**Homo sapiens MEOX1 (Homeobox protein MOX-1) [P50221]**

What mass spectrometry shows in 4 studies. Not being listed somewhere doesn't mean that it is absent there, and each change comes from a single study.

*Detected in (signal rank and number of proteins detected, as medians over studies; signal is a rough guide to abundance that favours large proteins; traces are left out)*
chorionic villi: no. 350 of 1500 (1 study)
OV231 cells: no. 1600 of 7200 (1 study)
breast: no. 760 of 1200 (1 study)
OV81.2 cells: no. 3000 of 7200 (1 study)
OVCAR-3 cells: no. 3400 of 8700 (2 studies, 2200 to 4600)

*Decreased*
wheldone (1 µM, 24 h) vs DMSO, in human OV231 ovarian cancer cells: 1.6× (n=3)